Gallus gallus TMEM35A (Transmembrane protein 35A) [A0A3Q2U1I0]

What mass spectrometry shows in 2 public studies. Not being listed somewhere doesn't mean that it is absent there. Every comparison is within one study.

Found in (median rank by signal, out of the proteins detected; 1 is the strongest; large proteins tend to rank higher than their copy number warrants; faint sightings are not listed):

chondrogenic micromass culture	rank 2200 of 5900 (1 study)

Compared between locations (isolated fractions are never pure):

migrasomes (collagen) vs cell body, in Gallus gallus embryo cells: 4.5× higher (n=3)
migrasomes (trypsin) vs cell body, in Gallus gallus embryo cells: 3.4× higher (n=2)